# Ribosome-interacting GTPase 2 (RBG2), Saccharomyces cerevisiae [P53295]

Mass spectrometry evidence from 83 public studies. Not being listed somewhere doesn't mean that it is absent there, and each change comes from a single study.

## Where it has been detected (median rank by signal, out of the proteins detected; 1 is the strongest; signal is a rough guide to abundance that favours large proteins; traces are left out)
  cultured cells	#960 of 3200 (76 studies, middle half 800 to 1200)
  meiotic cells	#1400 of 2600 (1 study)
  colonies	#1600 of 2500 (1 study)

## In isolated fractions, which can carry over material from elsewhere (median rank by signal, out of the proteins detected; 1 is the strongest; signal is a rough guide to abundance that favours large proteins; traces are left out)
  cultured cells, 78,000 g pellet	#510 of 2800 (1 study)
  cultured cells, crude membranes	#660 of 3500 (1 study)
  cultured cells, chromatin	#800 of 4300 (2 studies, 720 to 890)
  cultured cells, 24,000 g pellet	#760 of 3400 (1 study)
  cultured cells, insoluble fraction	#760 of 3000 (2 studies, 700 to 820)
  cultured cells, cytosol	#770 of 2600 (1 study)
  cultured cells, soluble fraction	#790 of 2700 (2 studies, 780 to 800)
  cultured cells, nucleus	#920 of 3400 (1 study)
  cultured cells, mitochondria	#880 of 3000 (1 study)

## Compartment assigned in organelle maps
  cytosol	yeast cells

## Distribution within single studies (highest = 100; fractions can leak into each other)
  fractions of cultured cells: crude membranes 100, whole 86, carbonate-washed membranes 45, ER membranes, Rtn1 immunoisolation 26
  fractions of cultured cells: 78,000 g pellet 100, 24,000 g pellet 72, cytosol 68, 12,000 g pellet 45, down to 3,000 g pellet 27

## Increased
  Saccharomyces cerevisiae anchor-away strain cells; 42 °C for 30 min vs 25 °C, control strain: 1.6× (n=3)
  Saccharomyces cerevisiae anchor-away strain cells; 42 °C for 30 min vs 25 °C, Hsf1-depleted Msn2/4-deleted cells: 1.8× (n=3)

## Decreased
  wild-type Saccharomyces cerevisiae cells grown in SCD medium; tunicamycin (4 h) vs untreated: 1.8× (n=4)
  wild-type Saccharomyces cerevisiae cells grown in SCD medium; tunicamycin (4 h) vs untreated, in rpn4 deletion cells: 1.6× (n=4)
  Saccharomyces cerevisiae cells; 42 °C for 60 min vs 25 °C, wild type: 2× (n=3)
  Saccharomyces cerevisiae cells; 42 °C for 60 min vs 25 °C, Hsf1-depleted Msn2/4-deleted cells: 2.3× (n=3)

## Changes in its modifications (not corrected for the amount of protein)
  S364 phosphorylation (P53295): Saccharomyces cerevisiae cells grown in synthetic dextrose complete medium; rapamycin for 1 h vs untreated, in npr1 deletion cells: 2× lower (n=3)
  S364 phosphorylation (P53295): Saccharomyces cerevisiae wild-type cells grown in synthetic dextrose complete medium; nitrogen starvation vs exponential growth, wild type: 2.7× lower (n=6)